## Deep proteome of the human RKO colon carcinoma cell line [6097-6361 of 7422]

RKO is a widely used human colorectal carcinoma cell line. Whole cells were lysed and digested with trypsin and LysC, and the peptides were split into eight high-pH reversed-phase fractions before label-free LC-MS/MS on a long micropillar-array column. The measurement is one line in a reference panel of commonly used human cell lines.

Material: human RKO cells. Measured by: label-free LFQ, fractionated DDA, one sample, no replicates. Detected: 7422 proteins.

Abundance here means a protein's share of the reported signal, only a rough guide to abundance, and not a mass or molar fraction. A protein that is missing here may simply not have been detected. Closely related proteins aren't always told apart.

6097. RLIM – E3 ubiquitin-protein ligase RLIM | 3.4 ppm
6098. NRBF2 – Nuclear receptor-binding factor 2 | 3.4 ppm
6099. DSTYK – Dual serine/threonine and tyrosine protein kinase | 3.3 ppm
6100. AMZ2 – Archaemetzincin-2 | 3.3 ppm
6101. TRIM2 – Tripartite motif-containing protein 2 | 3.3 ppm
6102. GRB10 – Growth factor receptor-bound protein 10 | 3.3 ppm
6103. TMED3 – Transmembrane emp24 domain-containing protein 3 | 3.3 ppm
6104. NET1 – Neuroepithelial cell-transforming gene 1 protein | 3.3 ppm
6105. POFUT2 – GDP-fucose protein O-fucosyltransferase 2 | 3.3 ppm
6106. UCKL1 – Uridine-cytidine kinase-like 1 | 3.3 ppm
6107. CLN5 – Bis(monoacylglycero)phosphate synthase CLN5 | 3.3 ppm
6108. CIR1 – Corepressor interacting with RBPJ 1 | 3.3 ppm
6109. MRM2 – rRNA methyltransferase 2, mitochondrial | 3.3 ppm
6110. ABCB8 – Mitochondrial potassium channel ATP-binding subunit | 3.3 ppm
6111. AGPAT1 – 1-acyl-sn-glycerol-3-phosphate acyltransferase alpha | 3.3 ppm
6112. FDX2 – Ferredoxin-2, mitochondrial | 3.3 ppm
6113. KANSL2 – KAT8 regulatory NSL complex subunit 2 | 3.3 ppm
6114. KRIT1 – Krev interaction trapped protein 1 | 3.3 ppm
6115. DTWD2 – tRNA-uridine aminocarboxypropyltransferase 2 | 3.3 ppm
6116. DPH6 – Diphthine--ammonia ligase | 3.3 ppm
6117. MET – Hepatocyte growth factor receptor | 3.3 ppm
6118. RAD1 – Cell cycle checkpoint protein RAD1 | 3.3 ppm
6119. EID2 – EP300-interacting inhibitor of differentiation 2 | 3.3 ppm
6120. DLG5 – Disks large homolog 5 | 3.3 ppm
6121. GSTT2B/GSTT2 – Glutathione S-transferase theta-2B | 3.3 ppm
6122. CHTF8 – Chromosome transmission fidelity protein 8 homolog | 3.3 ppm
6123. NDFIP2 – NEDD4 family-interacting protein 2 | 3.3 ppm
6124. CRBN – Protein cereblon | 3.3 ppm
6125. NFATC1 – Nuclear factor of activated T-cells, cytoplasmic 1 | 3.3 ppm
6126. TMEM63A – Mechanosensitive cation channel TMEM63A | 3.3 ppm
6127. APH1A – Gamma-secretase subunit APH-1A | 3.2 ppm
6128. NPC1 – NPC intracellular cholesterol transporter 1 | 3.2 ppm
6129. GREB1L – GREB1-like protein | 3.2 ppm
6130. CENPT – Centromere protein T | 3.2 ppm
6131. SEC22A – Vesicle-trafficking protein SEC22a | 3.2 ppm
6132. TARBP1 – tRNA (guanosine(18)-2'-O)-methyltransferase TARBP1 | 3.2 ppm
6133. FGFR1OP2 – FGFR1 oncogene partner 2 | 3.2 ppm
6134. SHQ1 – Protein SHQ1 homolog | 3.2 ppm
6135. MB21D2 – Nucleotidyltransferase MB21D2 | 3.2 ppm
6136. UBE2J2 – Ubiquitin-conjugating enzyme E2 J2 | 3.2 ppm
6137. WDR35 – WD repeat-containing protein 35 | 3.2 ppm
6138. ANKRD16 – Ankyrin repeat domain-containing protein 16 | 3.2 ppm
6139. MAU2 – MAU2 chromatid cohesion factor homolog | 3.2 ppm
6140. COMMD6 – COMM domain-containing protein 6 | 3.2 ppm
6141. ENOSF1 – Mitochondrial enolase superfamily member 1 | 3.2 ppm
6142. KLHL42 – Kelch-like protein 42 | 3.2 ppm
6143. RIGI – Antiviral innate immune response receptor RIG-I | 3.2 ppm
6144. CDR2 – Cerebellar degeneration-related protein 2 | 3.2 ppm
6145. ALKBH8 – tRNA (carboxymethyluridine(34)-5-O)-methyltransferase ALKBH8 | 3.2 ppm
6146. GTF2IRD1 – General transcription factor II-I repeat domain-containing protein 1 | 3.2 ppm
6147. GLA – Alpha-galactosidase A | 3.2 ppm
6148. YAE1 – Protein YAE1 homolog | 3.2 ppm
6149. AP4M1 – AP-4 complex subunit mu-1 | 3.2 ppm
6150. PSRC1 – Proline/serine-rich coiled-coil protein 1 | 3.2 ppm
6151. SKI – Ski oncogene | 3.2 ppm
6152. ARHGAP19 – Rho GTPase-activating protein 19 | 3.2 ppm
6153. RABL2B/RABL2A – Rab-like protein 2B | 3.2 ppm
6154. TLN2 – Talin-2 | 3.2 ppm
6155. SERINC3 – Serine incorporator 3 | 3.2 ppm
6156. DENND5A – DENN domain-containing protein 5A | 3.2 ppm
6157. GON4L – GON-4-like protein | 3.2 ppm
6158. RYBP – RING1 and YY1-binding protein | 3.2 ppm
6159. ACTR3B – Actin-related protein 3B | 3.2 ppm
6160. PRELID1 – PRELI domain-containing protein 1, mitochondrial | 3.2 ppm
6161. SLC12A7 – Solute carrier family 12 member 7 | 3.2 ppm
6162. TMEM65 – Transmembrane protein 65 | 3.1 ppm
6163. NSMAF – Protein FAN | 3.1 ppm
6164. MMADHC – Cobalamin trafficking protein CblD | 3.1 ppm
6165. TMUB2 – Transmembrane and ubiquitin-like domain-containing protein 2 | 3.1 ppm
6166. ALDH7A1 – Alpha-aminoadipic semialdehyde dehydrogenase | 3.1 ppm
6167. MID1IP1 – Mid1-interacting protein 1 | 3.1 ppm
6168. PRKAB2 – 5'-AMP-activated protein kinase subunit beta-2 | 3.1 ppm
6169. STAT5B – Signal transducer and activator of transcription 5B | 3.1 ppm
6170. TMEM87B – Transmembrane protein 87B | 3.1 ppm
6171. A0A140VJM6 – Ketohexokinase | 3.1 ppm
6172. GTF2I – General transcription factor II-I | 3.1 ppm
6173. ADAT2 – tRNA-specific adenosine deaminase 2 | 3.1 ppm
6174. ITM2C – Integral membrane protein 2C | 3.1 ppm
6175. MSL1 – Male-specific lethal 1 homolog | 3.1 ppm
6176. FAM98C – Protein FAM98C | 3.1 ppm
6177. ATP8A1 – Phospholipid-transporting ATPase IA | 3.1 ppm
6178. PHLDB3 – Pleckstrin homology-like domain family B member 3 | 3.1 ppm
6179. DNAAF2 – Protein kintoun | 3.1 ppm
6180. SGO2 – Shugoshin 2 | 3.1 ppm
6181. ZNF611 – Zinc finger protein 611 | 3.1 ppm
6182. DTWD1 – tRNA-uridine aminocarboxypropyltransferase 1 | 3.1 ppm
6183. TMEM164 – Transmembrane protein 164 | 3.1 ppm
6184. ALG10/ALG10B – Dol-P-Glc:Glc(2)Man(9)GlcNAc(2)-PP-Dol alpha-1,2-glucosyltransferase | 3.1 ppm
6185. PAM – Peptidyl-glycine alpha-amidating monooxygenase | 3.1 ppm
6186. MRM1 – rRNA methyltransferase 1, mitochondrial | 3.1 ppm
6187. NUFIP1 – FMR1-interacting protein NUFIP1 | 3.1 ppm
6188. KBTBD2 – Kelch repeat and BTB domain-containing protein 2 | 3.1 ppm
6189. ALKBH6 – Probable RNA/DNA demethylase ALKBH6 | 3.1 ppm
6190. MTM1 – Myotubularin | 3.1 ppm
6191. ZNF106 – Zinc finger protein 106 | 3.1 ppm
6192. SUMF1 – Formylglycine-generating enzyme | 3.1 ppm
6193. CRYM – Ketimine reductase mu-crystallin | 3.1 ppm
6194. GPR180 – Integral membrane protein GPR180 | 3.1 ppm
6195. ESRRA – Steroid hormone receptor ERR1 | 3.1 ppm
6196. UBAP1 – Ubiquitin-associated protein 1 | 3.1 ppm
6197. BLTP2 – Bridge-like lipid transfer protein family member 2 | 3.1 ppm
6198. TAF12 – Transcription initiation factor TFIID subunit 12 | 3 ppm
6199. PTS – 6-pyruvoyl tetrahydrobiopterin synthase | 3 ppm
6200. RNPC3 – RNA-binding region-containing protein 3 | 3 ppm
6201. NKAPD1 – Uncharacterized protein NKAPD1 | 3 ppm
6202. EMC9 – ER membrane protein complex subunit 9 | 3 ppm
6203. B3KVU7 – cDNA FLJ41544 fis, clone CERVX2002430, highly similar to Vesicle-associated membrane protein-associated protein B/C | 3 ppm
6204. MVB12B – Multivesicular body subunit 12B | 3 ppm
6205. ENTR1 – Endosome-associated-trafficking regulator 1 | 3 ppm
6206. KBTBD11 – Kelch repeat and BTB domain-containing protein 11 | 3 ppm
6207. ANKRD11 – Ankyrin repeat domain-containing protein 11 | 3 ppm
6208. MED20 – Mediator of RNA polymerase II transcription subunit 20 | 3 ppm
6209. PSMB9 – Proteasome subunit beta type-9 | 3 ppm
6210. PIGG – GPI ethanolamine phosphate transferase 2, catalytic subunit | 3 ppm
6211. EPHX4 – Epoxide hydrolase 4 | 3 ppm
6212. DOT1L – Histone-lysine N-methyltransferase, H3 lysine-79 specific | 3 ppm
6213. TYSND1 – Peroxisomal leader peptide-processing protease | 3 ppm
6214. CNOT6 – CCR4-NOT transcription complex subunit 6 | 3 ppm
6215. RELB – Transcription factor RelB | 3 ppm
6216. CLMN – Calmin | 3 ppm
6217. ZNF142 – Zinc finger protein 142 | 3 ppm
6218. SUFU – Suppressor of fused homolog | 3 ppm
6219. MGAT4B – Alpha-1,3-mannosyl-glycoprotein 4-beta-N-acetylglucosaminyltransferase B | 3 ppm
6220. BARD1 – BRCA1-associated RING domain protein 1 | 3 ppm
6221. ABITRAM – Protein Abitram | 3 ppm
6222. NBR1 – Next to BRCA1 gene 1 protein | 3 ppm
6223. TM7SF2 – Delta(14)-sterol reductase TM7SF2 | 3 ppm
6224. NSD1 – Histone-lysine N-methyltransferase, H3 lysine-36 specific | 3 ppm
6225. FAM241B – Protein FAM241B | 3 ppm
6226. SLC35A3/MFSD14A – UDP-N-acetylglucosamine transporter | 3 ppm
6227. ADNP2 – Activity-dependent neuroprotector homeobox protein 2 | 3 ppm
6228. CENPK – Centromere protein K | 2.9 ppm
6229. B4E3Q9 – Vinculin | 2.9 ppm
6230. ORMDL1 – ORM1-like protein 1 | 2.9 ppm
6231. NYNRIN – Protein NYNRIN | 2.9 ppm
6232. ZNF597 – Zinc finger protein 597 | 2.9 ppm
6233. CDIN1 – CDAN1-interacting nuclease 1 | 2.9 ppm
6234. R3HCC1L – Coiled-coil domain-containing protein R3HCC1L | 2.9 ppm
6235. ZNF836 – Zinc finger protein 836 | 2.9 ppm
6236. UNC93B1 – Protein unc-93 homolog B1 | 2.9 ppm
6237. PANK3 – Pantothenate kinase 3 | 2.9 ppm
6238. GPBP1 – Vasculin | 2.9 ppm
6239. TCTN3 – Tectonic-3 | 2.9 ppm
6240. TRAPPC10 – Trafficking protein particle complex subunit 10 | 2.9 ppm
6241. FARP2 – FERM, ARHGEF and pleckstrin domain-containing protein 2 | 2.9 ppm
6242. ICMT – Protein-S-isoprenylcysteine O-methyltransferase | 2.9 ppm
6243. ANKRD46 – Ankyrin repeat domain-containing protein 46 | 2.9 ppm
6244. SRGAP1 – SLIT-ROBO Rho GTPase-activating protein 1 | 2.9 ppm
6245. NHLRC3 – NHL repeat-containing protein 3 | 2.9 ppm
6246. RAF1 – RAF proto-oncogene serine/threonine-protein kinase | 2.9 ppm
6247. AP5B1 – AP-5 complex subunit beta-1 | 2.9 ppm
6248. CCM2 – Cerebral cavernous malformations 2 protein | 2.9 ppm
6249. RADX – RPA-related protein RADX | 2.9 ppm
6250. FUCA1 – Tissue alpha-L-fucosidase | 2.9 ppm
6251. CSNK1G1 – Casein kinase I isoform gamma-1 | 2.9 ppm
6252. NKIRAS1 – NF-kappa-B inhibitor-interacting Ras-like protein 1 | 2.9 ppm
6253. KCTD18 – BTB/POZ domain-containing protein KCTD18 | 2.9 ppm
6254. VMA21 – Vacuolar ATPase assembly integral membrane protein VMA21 | 2.9 ppm
6255. PTEN – Phosphatidylinositol 3,4,5-trisphosphate 3-phosphatase and dual-specificity protein phosphatase PTEN | 2.9 ppm
6256. RASIP1 – Ras-interacting protein 1 | 2.9 ppm
6257. TRAPPC1 – Trafficking protein particle complex subunit 1 | 2.9 ppm
6258. ZNF7 – Zinc finger protein 7 | 2.9 ppm
6259. FOXJ2 – Forkhead box protein J2 | 2.9 ppm
6260. GPATCH1 – G patch domain-containing protein 1 | 2.9 ppm
6261. TM2D3 – TM2 domain-containing protein 3 | 2.9 ppm
6262. PACS2 – Phosphofurin acidic cluster sorting protein 2 | 2.9 ppm
6263. FOXP1 – Forkhead box P1 | 2.9 ppm
6264. PROSER2 – Proline and serine-rich protein 2 | 2.8 ppm
6265. UBXN2B – UBX domain-containing protein 2B | 2.8 ppm
6266. TTC12 – Tetratricopeptide repeat protein 12 | 2.8 ppm
6267. NTHL1 – Endonuclease III-like protein 1 | 2.8 ppm
6268. TMBIM1 – Protein lifeguard 3 | 2.8 ppm
6269. ENGASE – Cytosolic endo-beta-N-acetylglucosaminidase | 2.8 ppm
6270. INPP5A – Inositol polyphosphate-5-phosphatase A | 2.8 ppm
6271. ACTR6 – Actin-related protein 6 | 2.8 ppm
6272. SHPRH – E3 ubiquitin-protein ligase SHPRH | 2.8 ppm
6273. OIP5 – Protein Mis18-beta | 2.8 ppm
6274. SNX14 – Sorting nexin-14 | 2.8 ppm
6275. ZMYM2 – Zinc finger MYM-type protein 2 | 2.8 ppm
6276. ZCCHC4 – rRNA N(6)-adenosine-methyltransferase ZCCHC4 | 2.8 ppm
6277. CRELD2 – Protein disulfide isomerase CRELD2 | 2.8 ppm
6278. ILRUN – Protein ILRUN | 2.8 ppm
6279. NFKBIE – NF-kappa-B inhibitor epsilon | 2.8 ppm
6280. ZFYVE1 – Zinc finger FYVE domain-containing protein 1 | 2.8 ppm
6281. GALNT18 – Polypeptide N-acetylgalactosaminyltransferase 18 | 2.8 ppm
6282. DTL – Denticleless protein homolog | 2.8 ppm
6283. ZDHHC17 – Palmitoyltransferase ZDHHC17 | 2.8 ppm
6284. SLC38A7 – Sodium-coupled neutral amino acid transporter 7 | 2.8 ppm
6285. ZNF3 – Zinc finger protein 3 | 2.7 ppm
6286. STEAP2 – Metalloreductase STEAP2 | 2.7 ppm
6287. DOCK5 – Dedicator of cytokinesis protein 5 | 2.7 ppm
6288. ZFP30 – Zinc finger protein 30 homolog | 2.7 ppm
6289. USP13 – Ubiquitin carboxyl-terminal hydrolase 13 | 2.7 ppm
6290. WDFY3 – WD repeat and FYVE domain-containing protein 3 | 2.7 ppm
6291. SMIM7 – Small integral membrane protein 7 | 2.7 ppm
6292. LRATD2 – Protein LRATD2 | 2.7 ppm
6293. EPHX2 – Bifunctional epoxide hydrolase 2 | 2.7 ppm
6294. COA1 – Cytochrome c oxidase assembly factor 1 homolog | 2.7 ppm
6295. MTMR10 – Myotubularin-related protein 10 | 2.7 ppm
6296. RHOC – Rho-related GTP-binding protein RhoC | 2.7 ppm
6297. FAM3A – Protein FAM3A | 2.7 ppm
6298. PDE4DIP – Myomegalin | 2.7 ppm
6299. DENND11 – DENN domain-containing protein 11 | 2.7 ppm
6300. C6orf89 – Bombesin receptor-activated protein C6orf89 | 2.7 ppm
6301. MED7 – Mediator of RNA polymerase II transcription subunit 7 | 2.7 ppm
6302. KDM3A – Lysine-specific demethylase 3A | 2.7 ppm
6303. C18orf21 – UPF0711 protein C18orf21 | 2.7 ppm
6304. RAB27A – Ras-related protein Rab-27A | 2.7 ppm
6305. KDM4B – Lysine-specific demethylase 4B | 2.7 ppm
6306. TECPR1 – Tectonin beta-propeller repeat-containing protein 1 | 2.7 ppm
6307. TERF1 – Telomeric repeat-binding factor 1 | 2.7 ppm
6308. GSKIP – GSK3B-interacting protein | 2.7 ppm
6309. FANCE – Fanconi anemia group E protein | 2.7 ppm
6310. SLC38A9 – Neutral amino acid transporter 9 | 2.7 ppm
6311. TRIM23 – E3 ubiquitin-protein ligase TRIM23 | 2.7 ppm
6312. CENPC – Centromere protein C | 2.7 ppm
6313. CHD9 – Chromodomain-helicase-DNA-binding protein 9 | 2.7 ppm
6314. RAC2 – Ras-related C3 botulinum toxin substrate 2 | 2.7 ppm
6315. SNX19 – Sorting nexin-19 | 2.7 ppm
6316. GLYCTK – Glycerate kinase | 2.7 ppm
6317. PHC3 – Polyhomeotic-like protein 3 | 2.7 ppm
6318. CINP – Cyclin-dependent kinase 2-interacting protein | 2.7 ppm
6319. PAIP2 – Polyadenylate-binding protein-interacting protein 2 | 2.7 ppm
6320. TRAF3IP1 – TRAF3-interacting protein 1 | 2.7 ppm
6321. DVL1/DVL1P1 – Segment polarity protein dishevelled homolog DVL-1 | 2.7 ppm
6322. MTG2 – Mitochondrial ribosome-associated GTPase 2 | 2.7 ppm
6323. MTARC1 – Mitochondrial amidoxime-reducing component 1 | 2.7 ppm
6324. CRTC3 – CREB-regulated transcription coactivator 3 | 2.7 ppm
6325. ENDOD1 – Endonuclease domain-containing 1 protein | 2.7 ppm
6326. CDR2L – Cerebellar degeneration-related protein 2-like | 2.6 ppm
6327. ZWILCH – Protein zwilch homolog | 2.6 ppm
6328. GNAI1 – Guanine nucleotide-binding protein G(i) subunit alpha-1 | 2.6 ppm
6329. B7Z286 – SH3 and PX domain-containing protein 2B | 2.6 ppm
6330. FOXP4 – Forkhead box protein P4 | 2.6 ppm
6331. ASPHD1 – Aspartate beta-hydroxylase domain-containing protein 1 | 2.6 ppm
6332. PLSCR1 – Phospholipid scramblase 1 | 2.6 ppm
6333. TRAF3IP2 – E3 ubiquitin ligase TRAF3IP2 | 2.6 ppm
6334. RBFA – Putative ribosome-binding factor A, mitochondrial | 2.6 ppm
6335. JADE1 – Protein Jade-1 | 2.6 ppm
6336. DGUOK – Deoxyguanosine kinase, mitochondrial | 2.6 ppm
6337. ITGB5 – Integrin beta-5 | 2.6 ppm
6338. REXO1 – RNA exonuclease 1 homolog | 2.6 ppm
6339. APBB1 – Amyloid beta precursor protein binding family B member 1 | 2.6 ppm
6340. MCM8 – DNA helicase MCM8 | 2.6 ppm
6341. SLC6A6 – Sodium- and chloride-dependent taurine transporter | 2.6 ppm
6342. RSPRY1 – RING finger and SPRY domain-containing protein 1 | 2.6 ppm
6343. CDKN2B – Cyclin-dependent kinase 4 inhibitor B | 2.6 ppm
6344. SPDL1 – Protein Spindly | 2.6 ppm
6345. MLX – Max-like protein X | 2.6 ppm
6346. BORCS8 – BLOC-1-related complex subunit 8 | 2.6 ppm
6347. BLTP3B – Bridge-like lipid transfer protein family member 3B | 2.6 ppm
6348. HERPUD2 – Homocysteine-responsive endoplasmic reticulum-resident ubiquitin-like domain member 2 protein | 2.6 ppm
6349. B4DET1 – DNA-directed RNA polymerase | 2.6 ppm
6350. STXBP5 – Syntaxin-binding protein 5 | 2.6 ppm
6351. SEPHS2 – Selenide, water dikinase 2 | 2.6 ppm
6352. DFFB – DNA fragmentation factor subunit beta | 2.6 ppm
6353. DONSON – Protein downstream neighbor of Son | 2.6 ppm
6354. MAGI3 – Membrane-associated guanylate kinase, WW and PDZ domain-containing protein 3 | 2.6 ppm
6355. MICOS13 – MICOS complex subunit MIC13 | 2.6 ppm
6356. B3GLCT – Beta-1,3-glucosyltransferase | 2.6 ppm
6357. TEPSIN – AP-4 complex accessory subunit Tepsin | 2.6 ppm
6358. MRPL28 – Large ribosomal subunit protein bL28m | 2.6 ppm
6359. GRAMD4 – GRAM domain-containing protein 4 | 2.6 ppm
6360. PDSS1 – All trans-polyprenyl-diphosphate synthase PDSS1 | 2.6 ppm
6361. CDKN2A – Cyclin-dependent kinase inhibitor 2A | 2.6 ppm